## rpmG – Large ribosomal subunit protein bL33, Pseudomonas aeruginosa

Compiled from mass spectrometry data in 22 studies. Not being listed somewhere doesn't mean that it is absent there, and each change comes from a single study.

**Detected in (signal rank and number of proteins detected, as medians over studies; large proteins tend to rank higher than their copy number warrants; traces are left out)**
intracellular in epithelial cells (Pseudomonas aeruginosa with Homo sapiens)  rank 98 of 4200 (1 study)
cultured cells (Pseudomonas aeruginosa with Pseudomonas phage phiKZ)  rank 140 of 3000 (2 studies, 140 to 150)
cultured cells  rank 190 of 2700 (16 studies, middle half 120 to 470)
cultured cells (Pseudomonas aeruginosa with Achromobacter xylosoxidans)  rank 210 of 840 (1 study)
cultured cells (Pseudomonas aeruginosa with Pseudomonas phage WCHPA-P1)  rank 1200 of 3400 (1 study)

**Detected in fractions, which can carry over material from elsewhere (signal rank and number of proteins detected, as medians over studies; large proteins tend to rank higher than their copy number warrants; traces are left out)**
cultured cells, soluble fraction  rank 24 of 2200 (1 study)
cultured cells, membranes  rank 76 of 2000 (2 studies, 38 to 120)

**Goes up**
Pseudomonas aeruginosa clinical isolate LESB58 grown in cation-adjusted Mueller-Hinton broth | hydrogen peroxide (2 h) vs untreated 2 h control | 2.3-fold (n=4)
Pseudomonas aeruginosa UCBPP-PA14 cells in MOPS minimal medium | nutrient-replete growth vs 48 h nitrogen starvation | 4.2-fold (n=4)
Pseudomonas aeruginosa PAO1 cells | 10 µM D3 vs DMSO | 1.8-fold (n=4)

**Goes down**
Pseudomonas aeruginosa clinical isolate LESB58 grown in cation-adjusted Mueller-Hinton broth | carbenicillin (4 h) vs untreated 4 h control | 11-fold (n=4)

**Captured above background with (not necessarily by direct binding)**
probe-labelled, biotin-enriched proteins from Pseudomonas aeruginosa PAO1 cells | heme probe IW02 vs DMSO | 2.2-fold (n=4)
probe-labelled, biotin-enriched proteins from Pseudomonas aeruginosa PAO1 cells | heme probe IW28 vs DMSO | 2-fold (n=4)